# Ixodes ricinus A0A0K8RE68 Putative acyl-coa-binding protein

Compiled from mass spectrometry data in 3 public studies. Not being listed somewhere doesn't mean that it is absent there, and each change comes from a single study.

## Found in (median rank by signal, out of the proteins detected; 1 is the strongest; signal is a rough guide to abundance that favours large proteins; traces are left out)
- eggs  #130 of 210 (1 study)

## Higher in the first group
- two days of feeding vs unfed [midgut of Ixodes ricinus nymphs]: quantified only in 2 days fed (n=3)
- 4 days after detachment vs unfed [midgut of adult female Ixodes ricinus ticks]: quantified only in 4 days after detach (n=3)
- 6 days after detachment vs unfed [midgut of adult female Ixodes ricinus ticks]: quantified only in 6 days after detach (n=3)
- 11 days after detachment vs unfed [midgut of adult female Ixodes ricinus ticks]: quantified only in 11 days after detach (n=3)